**Equus caballus Angiogenin (ANG) [Q5VI84]**

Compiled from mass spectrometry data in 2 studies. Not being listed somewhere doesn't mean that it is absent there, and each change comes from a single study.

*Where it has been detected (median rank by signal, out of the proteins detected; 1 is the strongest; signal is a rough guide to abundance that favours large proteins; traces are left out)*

* articular cartilage | #330 of 3000 (1 study)
* deep digital flexor tendon | #2200 of 3900 (1 study)
* superficial digital flexor tendon | #3000 of 4600 (1 study)

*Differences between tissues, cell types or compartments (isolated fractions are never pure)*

* deep digital flexor tendon vs common digital extensor tendon — Equus caballus — 2.5× higher (n=19)